# Staphylococcus aureus SAUSA300_0518 – NYN domain-containing protein

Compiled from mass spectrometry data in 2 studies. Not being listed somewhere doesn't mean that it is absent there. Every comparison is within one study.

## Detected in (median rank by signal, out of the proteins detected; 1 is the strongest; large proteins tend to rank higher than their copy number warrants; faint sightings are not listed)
cultured cells | rank 930 of 1900 (2 studies, 810 to 1100)

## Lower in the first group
16 h vs 3 h of growth — cells of Staphylococcus aureus USA300 LAC grown in TSB — 2x (n=4)

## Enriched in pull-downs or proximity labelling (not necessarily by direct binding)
6 µM L15 probe vs DMSO — Staphylococcus aureus USA300 Lac (JE2) cells, UV-irradiated, biotin-clicked and streptavidin-enriched — 2.2x (n=4)